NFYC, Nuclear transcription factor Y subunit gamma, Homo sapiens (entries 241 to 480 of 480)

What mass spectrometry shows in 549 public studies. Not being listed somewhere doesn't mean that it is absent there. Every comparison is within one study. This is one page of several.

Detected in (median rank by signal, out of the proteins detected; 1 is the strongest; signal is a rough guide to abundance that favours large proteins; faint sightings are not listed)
  MDA-MB-231 cells: no. 3400 of 6100 (14 studies, middle half 2800 to 3800)
  jejunal mucosa: no. 3500 of 6400 (1 study)
  EOL-1 cells: no. 3400 of 5900 (1 study)
  colon: no. 3000 of 4800 (3 studies, 1900 to 4100)
  HUVEC: no. 4000 of 8500 (3 studies, 3300 to 4200)
  SNU-C5 cells (Homo sapiens with Escherichia coli): no. 4200 of 9100 (1 study)
  endothelial colony forming cells: no. 4000 of 8300 (1 study)
  acute myeloid leukemia cells: no. 2900 of 4300 (1 study)
  HPAC cells: no. 3500 of 6100 (1 study)
  GAMG cells: no. 3800 of 7400 (1 study)
  colon organoids: no. 3800 of 7500 (1 study)
  HepG2 cells: no. 3900 of 7800 (12 studies, middle half 3500 to 4100)
  breast: no. 3600 of 6600 (2 studies, 3300 to 3900)
  SK-N-BE(2)-C cells: no. 3100 of 4700 (1 study)
  OCI-AML3 cells: no. 2900 of 4300 (1 study)
  skin: no. 3100 of 4800 (1 study)
  articular chondrocytes: no. 3800 of 7200 (1 study)
  MCF10A cells: no. 3900 of 7400 (3 studies, 3700 to 3900)
  Huh7 cells (Homo sapiens with MERS coronavirus): no. 3700 of 6900 (1 study)
  MIA PaCa-2 cells: no. 3600 of 6500 (6 studies, 2300 to 4500)
  KYSE-270 cells: no. 4100 of 8300 (1 study)
  SK-N-BE(2) cells (Homo sapiens with Human alphaherpesvirus 3): no. 3400 of 5600 (1 study)
  A549 cells (Homo sapiens with Severe acute respiratory syndrome coronavirus 2): no. 3500 of 6000 (2 studies, 2800 to 4300)
  Flp-In T-REx 293 cells: no. 4100 of 8300 (1 study)
  LGG275 astrocytoma cells: no. 3300 of 5300 (1 study)
  NCI-H2030 cells: no. 3600 of 6200 (1 study)
  Panc-1 cells: no. 3700 of 6600 (5 studies, 3500 to 4500)
  PEO1 cells: no. 3600 of 6300 (1 study)
  vertebra bone marrow: no. 3400 of 5400 (1 study)
  NCI-H1568 cells: no. 3900 of 7200 (1 study)
  SKOV3-IP1 cells: no. 3600 of 6300 (1 study)
  T2 cells: no. 3100 of 4700 (1 study)
  heart left ventricle: no. 3800 of 6800 (2 studies, 2100 to 5400)
  T-REx-293 cells: no. 3800 of 7100 (2 studies, 3400 to 4300)
  MCF7 and T47D cells: no. 3900 of 7400 (1 study)
  colorectal cancer organoids: no. 3600 of 6200 (1 study)
  HL-60 cells: no. 3400 of 5600 (2 studies, 3000 to 3800)
  Burkitt lymphoma tumor: no. 3200 of 4900 (1 study)
  liver endothelial cells: no. 4200 of 8400 (1 study)
  PL-21 cells: no. 3500 of 5700 (1 study)
  kidney: no. 3100 of 4500 (1 study)
  colon cancer cells: no. 3600 of 6100 (1 study)
  A431 cells: no. 3700 of 6200 (2 studies, 2300 to 5000)
  HaCaT cells (Homo sapiens with Human alphaherpesvirus 1): no. 3500 of 5800 (1 study)
  pancreatic tumor: no. 4200 of 8200 (2 studies, 4200 to 4300)
  fibroblasts: no. 4000 of 7200 (2 studies, 3400 to 4500)
  COR-L24 cells: no. 4300 of 8500 (1 study)
  JeKo-1 cells: no. 3500 of 5500 (1 study)
  ME-1 cells: no. 3600 of 5800 (1 study)
  cultured cancer cells: no. 4300 of 8300 (1 study)
  SUM159PT cells: no. 3600 of 6000 (4 studies, 2900 to 4100)
  RPE-1 cells: no. 3200 of 4600 (1 study)
  HEL92.1.7 cells: no. 3600 of 5800 (1 study)
  glioma stem cells: no. 4400 of 8500 (2 studies, 4000 to 4700)
  Huh7 cells (Homo sapiens with SARS coronavirus): no. 3800 of 6500 (1 study)
  jejunal enteroids: no. 3900 of 6700 (1 study)
  glioblastoma cells: no. 4000 of 7200 (3 studies, 3600 to 5500)
  umbilical vein endothelial cells: no. 3800 of 6500 (1 study)
  Caco-2 cells (Homo sapiens with Severe acute respiratory syndrome coronavirus 2): no. 3300 of 4900 (3 studies, 3000 to 3700)
  transplanted colon organoids: no. 3900 of 6700 (1 study)
  LX-2 cells: no. 4100 of 7300 (2 studies, 3100 to 5100)
  SET-2 cells: no. 3700 of 5900 (1 study)
  luminal progenitor cells: no. 3700 of 5800 (1 study)
  OVCAR-8 cells: no. 3800 of 6300 (2 studies, 3100 to 4500)
  head and neck squamous cell carcinoma tumor: no. 4700 of 9200 (1 study)
  BT-549 cells: no. 4100 of 7000 (1 study)
  HaCaT cells: no. 4500 of 8400 (3 studies, 3700 to 4500)
  tumor: no. 3900 of 6200 (1 study)
  RKO cells: no. 4200 of 7300 (3 studies, 3100 to 4800)
  SaOS-2 cells: no. 4200 of 7000 (1 study)
  exocrine pancreas parenchyma: no. 3800 of 5900 (1 study)
  SU.86.86 cells: no. 4500 of 7900 (1 study)
  PLB-985 cells: no. 3900 of 5900 (1 study)
  pancreatic stroma: no. 3700 of 5300 (1 study)
  cancer-associated fibroblasts: no. 4100 of 6400 (1 study)
  293T cells (Homo sapiens with Severe acute respiratory syndrome coronavirus 2): no. 4500 of 7600 (1 study)
  jejunal enterocytes: no. 4000 of 6200 (1 study)
  ML-2 cells: no. 3900 of 5800 (1 study)
  kidney endothelial cells: no. 4700 of 8500 (1 study)
  patient-derived tumoroids: no. 4200 of 6600 (1 study)
  293T cells: no. 4500 of 7600 (1 study)
  liver metastasis: no. 4300 of 7000 (1 study)
  cholangiocytes: no. 4500 of 7500 (1 study)
  lung endothelial cells: no. 4800 of 8500 (1 study)
  LM2 cells: no. 4500 of 7400 (1 study)
  fibroblasts (Homo sapiens with Human betaherpesvirus 5): no. 4300 of 6900 (1 study)
  Hep3B2.1-7 cells: no. 4200 of 6600 (1 study)
  SIG-M5 cells: no. 4000 of 5800 (1 study)
  HUVEC-CS cells: no. 4000 of 5900 (1 study)
  MM6 cells: no. 4100 of 5900 (1 study)
  OCI-Ly1 cells: no. 4700 of 7900 (1 study)
  NCI-H292 cells: no. 4100 of 6000 (1 study)
  UT-7 cells: no. 4000 of 5900 (1 study)
  SK-MEL-2 cells: no. 4300 of 6600 (1 study)
  A549-hACE2 cells (Homo sapiens with Severe acute respiratory syndrome coronavirus 2): no. 4400 of 6700 (1 study)
  Mono-Mac-6 cells: no. 4100 of 6000 (1 study)
  SKM-1 cells: no. 4200 of 6000 (1 study)
  fibroblasts (Homo sapiens with human cytomegalovirus): no. 4400 of 6600 (1 study)
  NB4 cells: no. 4200 of 6000 (1 study)
  enteroids: no. 4300 of 6300 (1 study)
  Huh7 cells (Homo sapiens with Severe acute respiratory syndrome coronavirus 2): no. 4700 of 7600 (1 study)
  A549-hACE2 cells: no. 4500 of 6700 (1 study)
  microglia: no. 4600 of 7200 (1 study)
  iPSC-derived microglia: no. 4500 of 6700 (2 studies, 4400 to 4600)
  Ewing sarcoma cells: no. 4700 of 7300 (1 study)
  blood outgrowth endothelial cells: no. 5000 of 8300 (1 study)
  iPSC-derived endothelial cells: no. 4500 of 6700 (1 study)
  lung tumor: no. 4500 of 6800 (2 studies, 4300 to 4800)
  mesenchymal stem cells: no. 4800 of 7500 (1 study)
  retinal pigment epithelium: no. 4700 of 7100 (1 study)
  RC-K8 cells: no. 4900 of 7800 (1 study)
  WM239A cells: no. 4700 of 7200 (1 study)
  thoracic aorta: no. 4600 of 6800 (1 study)
  OV81.2 cells: no. 4800 of 7200 (1 study)
  OV231 cells: no. 4800 of 7200 (1 study)
  TT cells: no. 5100 of 8100 (1 study)
  N/TERT-1 keratinocytes: no. 4700 of 6900 (1 study)
  foreskin fibroblasts: no. 4900 of 7200 (1 study)
  KBM-7 cells: no. 5100 of 7500 (1 study)
  kidney tubular epithelial cells: no. 5600 of 9200 (1 study)
  urothelial cells (Homo sapiens with BK polyomavirus): no. 5100 of 7500 (1 study)
  urothelial cells: no. 5100 of 7500 (1 study)
  MEL202 R625G-DEG cells: no. 5300 of 7900 (1 study)
  SK-MEL-28 cells: no. 6200 of 11000 (1 study)
  NCI-H929 cells: no. 5500 of 8500 (1 study)
  renal proximal tubular epithelial cells (Homo sapiens with BK polyomavirus): no. 5200 of 7500 (1 study)
  renal proximal tubular epithelial cells: no. 5300 of 7500 (1 study)
  JJN-3 cells: no. 5700 of 8400 (1 study)

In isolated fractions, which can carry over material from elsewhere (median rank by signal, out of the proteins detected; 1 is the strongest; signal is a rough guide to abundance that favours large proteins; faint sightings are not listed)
  BEAS-2B cells, nucleus: no. 920 of 3600 (1 study)
  MDA-MB-231 cells, nucleus: no. 1100 of 4600 (1 study)
  HCT116 cells, nucleus: no. 1200 of 4700 (1 study)
  IMR-90 cells, soluble fraction: no. 2000 of 7100 (1 study)

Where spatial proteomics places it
  nucleus: NCI-H1568 cells, NCI-H1975 cells, NCI-H2009 cells, NCI-H727 cells, U2OS cells, HEK293 cells
  nucleosol: HCC827 cells, MCF7 cells, NCI-H322 cells

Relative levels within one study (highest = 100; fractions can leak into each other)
  embryoid bodies 100, induced pluripotent stem cells 95, foreskin fibroblasts 50
  induced pluripotent stem cells 100, HT-29 cells 74, RKO cells 40
  embryoid bodies 100, embryonic stem cells 100, foreskin fibroblasts 57
  RS4;11 cells 100, SD-1 cells 95, EOL-1 cells 82, PL-21 cells 70, down to OCI-AML2 cells 24
  A375 cells 100, RPMI-7951 cells 94, G-361 cells 47, SH-4 cells 45, down to SK-MEL-3 cells 35
  COR-L24 cells 100, KYSE-270 cells 92, SU.86.86 cells 72, TT cells 48
  SNU-387 cells 100, PH5CH hepatocytes 88, HLE cells 86, HLF cells 75, down to PLC/PRF/5 cells 38
  Panc 10.05 cells 100, HPAC cells 59, PANC-1 cells 52, MIA PaCa-2 cells 37, down to SW1990 cells 17
  PH5CM-LTb1 cells 100, PH5CH-LTm cells 88, SNU-387 cells 78, PH5CH cells 69, down to PLC/PRF/5 cells 30
  fractions of neural stem cells: nucleus 100, whole 24, cytosol 16

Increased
  IFNα2a vs untreated, in USP18 knockout [human HAP1 cells]: 1.6× (n=3)
  heat shock vs control [crude chromatin fraction of human HEK293 cells]: 1.5× (n=3)
  heat shock followed by recovery vs control [crude chromatin fraction of human HEK293 cells]: 1.6× (n=3)
  chronic heat stress 39 °C for 1 day vs 37 °C, Hsp90α knockout [human HEK293T cells]: 1.7× (n=3)
  chronic heat stress 39 °C for 4 days vs 37 °C, Hsp90α knockout [human HEK293T cells]: 1.8× (n=3)
  chronic heat stress 39 °C for 4 days vs 37 °C, Hsp90β knockout [human HEK293T cells]: 1.5× (n=3)
  LYN knockout vs wild type [secreted proteins in serum-free conditioned medium of human HS-5 bone marrow stromal cells]: quantified only in LYN KO (n=3)
  day 1 vs day 0 of neuronal differentiation [H9 human embryonic stem cells differentiating into induced neurons by NGN2 induction]: 1.6× (n=2)
  day 8 vs day 0 of neuronal differentiation [H9 human embryonic stem cells differentiating into induced neurons by NGN2 induction]: 2.3× (n=2)
  day 10 vs day 0 of neuronal differentiation [H9 human embryonic stem cells differentiating into induced neurons by NGN2 induction]: 2.1× (n=2)
  day 12 vs day 0 of neuronal differentiation [H9 human embryonic stem cells differentiating into induced neurons by NGN2 induction]: 1.8× (n=2)
  iPSC 201B7 vs parental dermal fibroblasts [human induced pluripotent stem cells 201B7 vs human dermal fibroblasts HDF1388 in culture]: 3.2× (n=3)
  chronic BRAF-inhibitor resistant vs parental, both DMSO-treated [human K029A melanoma cells]: 1.4× (n=3)
  large cell neuroendocrine carcinoma vs adenocarcinoma [early-stage non-small cell lung cancer tumours]: 1.4× (n=10)
  formalin-fixed paraffin-embedded vs fresh frozen preservation [WHO grade I meningioma tumour tissue from patients]: 2.8× (n=8)
  IFN-γ (48 h) vs no IFN-γ, both with negative control siRNA [human NCI-H1944 lung adenocarcinoma cells]: 1.5× (n=3)
  differentiated vs undifferentiated, wild type [human SH-SY5Y neuroblastoma cells]: 1.6× (n=3)
  DYRK1A knockdown (doxycycline 72 h) vs same cells without doxycycline [human U251 glioblastoma cells carrying doxycycline-inducible shRNA]: 1.7× (n=3)

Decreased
  thalidomide-degrader-resistant vs parental [human A1847 ovarian cancer cells]: quantified only in parental (n=4)
  auranofin vs untreated control [human A375 melanoma cells]: 1.6× (n=3)
  bleomycin (60 ug/mL, 72 h) vs DMSO control [human A549 lung adenocarcinoma cells]: 1.5× (n=5)
  EBV infection (2 days) vs uninfected [primary B cells isolated from human peripheral blood and cultured]: 1.4× (n=3)
  EBV infection (4 days) vs uninfected [primary B cells isolated from human peripheral blood and cultured]: 2× (n=3)
  EBV infection (7 days) vs uninfected [primary B cells isolated from human peripheral blood and cultured]: 2.2× (n=3)
  EBV infection (14 days) vs uninfected [primary B cells isolated from human peripheral blood and cultured]: 2.3× (n=3)
  EBV infection (28 days) vs uninfected [primary B cells isolated from human peripheral blood and cultured]: 2.2× (n=3)
  adipogenic differentiation (14 days) vs undifferentiated [human bone marrow-derived mesenchymal stromal cells expanded in culture]: 2.9× (n=5)
  96 h after BCR stimulation vs before stimulation [primary chronic lymphocytic leukemia B cells from peripheral blood of patients, cultured ex vivo]: 1.6× (n=6)
  replicative senescent vs proliferative [total lysate of human IMR90 lung fibroblasts]: 1.5× (n=4)
  induced hepatocytes vs iPSCs, both control [induced hepatocytes differentiated from human iPSCs in culture vs human induced pluripotent stem cells]: 2.1× (n=5)
  9 days of differentiation vs undifferentiated iPSCs [human iPSC-derived NGN2-induced glial-free excitatory neurons (igNeurons) differentiated from iPSCs]: 3.5× (n=3)
  day 40 neurons vs undifferentiated iPSCs [human iPSC-derived NGN2-induced glial-free excitatory neurons (igNeurons) differentiated from iPSCs]: 7.8× (n=3)
  day 7 of neuronal induction vs undifferentiated iPSCs [human iPSC-derived cells carrying doxycycline-inducible NGN2, cultured feeder-free]: 2.2× (n=3)
  day 14 of neuronal induction vs undifferentiated iPSCs [human iPSC-derived cells carrying doxycycline-inducible NGN2, cultured feeder-free]: 2.9× (n=3)
  iPSC-derived endothelial cells (day 21) vs undifferentiated iPSCs [human iPSC-derived endothelial cells vs human induced pluripotent stem cells]: 2.8× (n=3)
  day 17 of differentiation vs day 0 [human induced pluripotent stem cells differentiated into keratinocytes in culture]: 1.9× (n=5)
  day 7 of neuronal differentiation vs undifferentiated iPSCs [human KOLF2.1J iPSCs differentiated into neurons in culture]: 10× (n=5)
  day 10 of neuronal differentiation vs undifferentiated iPSCs [human KOLF2.1J iPSCs differentiated into neurons in culture]: 400× (n=5)
  day 14 of neuronal differentiation vs undifferentiated iPSCs [human KOLF2.1J iPSCs differentiated into neurons in culture]: quantified only in day 0 (n=5)
  day 21 of neuronal differentiation vs undifferentiated iPSCs [human KOLF2.1J iPSCs differentiated into neurons in culture]: quantified only in day 0 (n=5)
  day 28 of neuronal differentiation vs undifferentiated iPSCs [human KOLF2.1J iPSCs differentiated into neurons in culture]: quantified only in day 0 (n=5)
  day 1 vs day 0 of doxycycline-induced NGN3 differentiation [human NGN3-inducible iPSC-derived neurons (NGN3m line) differentiated in culture]: 1.7× (n=3)
  day 5 vs day 0 of doxycycline-induced NGN3 differentiation [human NGN3-inducible iPSC-derived neurons (NGN3m line) differentiated in culture]: 2.5× (n=3)
  day 4 of differentiation vs day 0 iPSCs [human Ff-I01 iPSCs differentiated into hepatocyte-like cells in 2D culture]: 1.6× (n=2)
  day 7 of differentiation vs day 0 iPSCs [human Ff-I01 iPSCs differentiated into hepatocyte-like cells in 2D culture]: 1.8× (n=3)
  day 9 of differentiation vs day 0 iPSCs [human Ff-I01 iPSCs differentiated into hepatocyte-like cells in 2D culture]: 2.1× (n=3)
  day 11 of differentiation vs day 0 iPSCs [human Ff-I01 iPSCs differentiated into hepatocyte-like cells in 2D culture]: 2.3× (n=3); this study has 3 more such comparisons
  10 nM R1881 vs ethanol vehicle [human LNCaP cells grown in charcoal-stripped serum medium]: 1.7× (n=3)
  day 15 of differentiation vs day 0, wild type [human LUHMES cells differentiated towards neurons in culture]: 2× (n=3)
  palbociclib (7 days) vs DMSO, in serum-containing medium [human MDA-MB-231 breast cancer cells]: 2.5× (n=2)
  palbociclib (7 days) vs DMSO, serum-free medium for the last 24 h [human MDA-MB-231 breast cancer cells]: 2.1× (n=3)
  IGF1 supplementation vs none, day 5 of differentiation [primary human myotubes differentiated in culture from skeletal muscle myoblasts in serum-free medium]: 1.9× (n=4)
  IGF1 supplementation vs none, day 9 of differentiation [primary human myotubes differentiated in culture from skeletal muscle myoblasts in serum-free medium]: 1.9× (n=4)
  day 10 vs day 1 of differentiation, without IGF1 [primary human myotubes differentiated in culture from skeletal muscle myoblasts in serum-free medium]: 1.8× (n=4)
  day 10 vs day 1 of differentiation, with IGF1 [primary human myotubes differentiated in culture from skeletal muscle myoblasts in serum-free medium]: 2.9× (n=4)
  day 59 duct-like organoids vs day 13 pancreatic progenitors [pancreatic cells differentiated in vitro from human embryonic stem cell line HUES8]: 1.4× (n=3)
  PC3 prostate cancer cells vs benign RWPE-1 cells, both in MEM [human PC3 prostate cancer cells vs human RWPE-1 benign prostate epithelial cells]: 1.9× (n=3)
  day 8 vs day 0 of neuronal induction, 2D culture [human ReNcell neural stem cells differentiated into neurons]: 1.5× (n=2)
  day 18 vs day 0 of neuronal induction, 2D culture [human ReNcell neural stem cells differentiated into neurons]: 1.7× (n=2)
  day 8 vs day 0 of neuronal induction, 3D culture [human ReNcell neural stem cells differentiated into neurons]: 1.5× (n=2)
  day 18 vs day 0 of neuronal induction, 3D culture [human ReNcell neural stem cells differentiated into neurons]: 1.9× (n=2)
  differentiation for 10 days vs undifferentiated, wild type [human SH-SY5Y neuroblastoma cells]: 1.5× (n=3)
  MVA infection (4 h) vs mock-infected (4 h) [PMA-differentiated human THP-1 macrophages]: 1.6× (n=2)
  MVA infection (12 h) vs mock-infected (12 h) [PMA-differentiated human THP-1 macrophages]: 1.5× (n=2)
  MVA infection with cytosine arabinoside (12 h) vs mock-infected (12 h) [PMA-differentiated human THP-1 macrophages]: 1.4× (n=2)
  PMA-differentiated M0 macrophages vs undifferentiated THP-1 monocytes [PMA-differentiated human THP-1 macrophages vs human THP-1 cells]: 1.7× (n=3)
  reconditioning with whole blood vs decellularized [tissue-engineered human veins]: 1.5× (n=15)
  aging vs control [human WI-38 fibroblast cells]: 2.2×

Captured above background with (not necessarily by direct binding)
  IQGAP3 promoter region 1 DNA pull-down vs control pull-down [biotinylated DNA pull-downs from nuclear extracts of human glioblastoma stem cells]: 5.4× (n=2)
  RBM42-APEX2 pull-down vs parental control without APEX2, untreated [streptavidin pull-downs of biotinylated nuclear proteins from human HCT116 cells]: quantified only in RBM42-APEX2 untreated (n=3)
  RBM42-APEX2 pull-down vs parental control without APEX2, both etoposide-treated [streptavidin pull-downs of biotinylated nuclear proteins from human HCT116 cells]: quantified only in RBM42-APEX2 etoposide (n=3)
  anti-IGF2BP3 pull-down vs control IgG, DMSO vehicle [anti-IGF2BP3 or control IgG immunoprecipitates from human HCT116 cells]: quantified only in IGF2BP3 DMSO (n=3)
  anti-IGF2BP3 pull-down vs control IgG, tunicamycin [anti-IGF2BP3 or control IgG immunoprecipitates from human HCT116 cells]: quantified only in IGF2BP3 tunicamycin (n=3)
  anti-IGF2BP3 pull-down with RNase wash vs control IgG, DMSO vehicle [anti-IGF2BP3 or control IgG immunoprecipitates from human HCT116 cells]: quantified only in IGF2BP3 DMSO RNase (n=3)
  BirA*Flag-tLT330 pull-down vs BirA*Flag alone [streptavidin pull-downs from human HEK293 cells]: 2.9× (n=3)
  nucleosome pull-down vs empty beads [streptavidin-bead pull-downs from human HEK293T cell lysate]: 33× (n=3)
  chromatosome (unmodified H1.2) pull-down vs empty beads [streptavidin-bead pull-downs from human HEK293T cell lysate]: 20× (n=3)
  wild-type promoter bait vs mutated promoter bait [DNA-bait pull-downs from extracts of human acute leukemia cells]: quantified only in promoter wild-type (n=4)

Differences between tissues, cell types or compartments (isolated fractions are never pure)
  blood outgrowth endothelial cells vs umbilical vein endothelial cells, both untreated [Homo sapiens]: 2.3× lower (n=3)
  nucleus vs cytosol, resting cells [Homo sapiens CD4+ T cells]: 3.9× higher (n=3)
  isolated cerebral vessels vs bulk cortical tissue [cortical brain tissue of healthy adult humans]: 2.8× higher (n=4)
  nucleus vs cytoplasm in mock-infected cells [Homo sapiens cultured cells]: 14× higher (n=4)
  fibroblasts vs iPSCs [Homo sapiens]: 1.9× lower (n=3)
  foreskin fibroblasts vs H9 embryonic stem cells [Homo sapiens]: 1.7× lower (n=3)
  foreskin fibroblasts vs HS980 embryonic stem cells [Homo sapiens]: 1.5× lower (n=3)
  nuclear vs cytoplasmic fraction, mock-infected [Homo sapiens foreskin fibroblasts]: 3.4× higher (n=3)
  HepG2 cells vs PH5CH hepatocytes [Homo sapiens]: 1.7× lower (n=3)
  HT-29 cells vs iPSCs [Homo sapiens]: 1.3× lower (n=3)
  HUVECs vs iPSCs [Homo sapiens]: 3× lower (n=3)
  neurites vs somata, wild-type ZNF804A [Homo sapiens iPSC-derived cortical neurons]: 1.6× lower (n=5)
  CD44-negative GLAST-negative oligodendrocyte-like cells vs CD44-positive GLAST-positive astrocyte-like cells [sorted cells of the IDH1-mutant astrocytoma-derived line LGG275 after growth factor withdrawal]: 1.8× higher (n=3)
  nucleus vs whole cell input [human neural stem cells]: 4× higher (n=4)
  nucleus vs cytosol [human neural stem cells]: 6.2× higher (n=4)
  ductal organoids vs exocrine tissue [Homo sapiens]: 2.7× lower (n=2)
  PC3 vs 22RV1 cells, both vehicle controls in full medium [Homo sapiens]: 1.7× lower (n=2)
  RKO cells vs iPSCs [Homo sapiens]: 2.5× lower (n=3)